Title: HVO_B0352, cupin 2 barrel domain protein in Haloferax volcanii

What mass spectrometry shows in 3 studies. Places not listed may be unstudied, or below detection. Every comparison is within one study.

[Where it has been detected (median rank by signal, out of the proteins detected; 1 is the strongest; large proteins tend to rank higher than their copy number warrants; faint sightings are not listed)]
• cultured cells: #720 of 2100 (2 studies, 520 to 920)

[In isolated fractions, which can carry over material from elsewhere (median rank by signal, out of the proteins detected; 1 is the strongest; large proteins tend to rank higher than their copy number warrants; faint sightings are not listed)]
• cultured cells, soluble fraction: #450 of 2200 (1 study)
• cultured cells, membranes: #620 of 2200 (1 study)